**BZW2, Basic leucine zipper and W2 domains 2, Chlorocebus sabaeus**

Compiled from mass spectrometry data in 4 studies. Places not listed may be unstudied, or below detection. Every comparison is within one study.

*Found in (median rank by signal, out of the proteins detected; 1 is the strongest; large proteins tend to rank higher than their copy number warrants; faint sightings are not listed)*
• COS-7 cells — #1400 of 7900 (1 study)
• Vero E6 cells — #1400 of 5100 (2 studies, 220 to 2600)
• Vero E6 cells (Chlorocebus sabaeus with Severe acute respiratory syndrome coronavirus 2) — #2100 of 4400 (3 studies, 490 to 2400)